carA (Carbamoyl phosphate synthase small chain), Cupriavidus necator

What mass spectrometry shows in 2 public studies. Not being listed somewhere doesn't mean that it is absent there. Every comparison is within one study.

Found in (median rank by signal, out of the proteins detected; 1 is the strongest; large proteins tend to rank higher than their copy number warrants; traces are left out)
- cultured cells [#560 of 3100 (2 studies, 420 to 690)]

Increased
- dilution rate 0.25 per h vs 0.05 per h, both fructose-limited, in Cupriavidus necator H16 cells from substrate-limited chemostats: 3.1× (n=4)
- dilution rate 0.25 per h vs 0.05 per h, both formate-limited, in Cupriavidus necator H16 cells from substrate-limited chemostats: 2.9× (n=4)

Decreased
- 5% CO2 vs 0.05% CO2, in Cupriavidus necator H16 strain 2071 autotrophic cultures: 1.6× (n=3)